Title: TCDM_00555 IQ calmodulin-binding protein, Trypanosoma cruzi

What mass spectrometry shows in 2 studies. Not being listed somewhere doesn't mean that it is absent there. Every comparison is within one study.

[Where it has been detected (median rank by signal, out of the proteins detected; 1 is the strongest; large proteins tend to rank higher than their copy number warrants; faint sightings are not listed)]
cultured cells [#1900 of 3400 (2 studies, 1500 to 2200)]

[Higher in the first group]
metacyclic trypomastigotes vs epimastigotes — Trypanosoma cruzi Sylvio X10 metacyclic trypomastigotes purified from culture vs Trypanosoma cruzi Sylvio X10 epimastigotes from axenic culture — 2.4× (n=4)
cell-derived trypomastigotes vs epimastigotes — Trypanosoma cruzi Sylvio X10 cell culture-derived trypomastigotes from infected H9-C2 cardiomyocyte cultures vs Trypanosoma cruzi Sylvio X10 epimastigotes from axenic culture — 2.5× (n=4)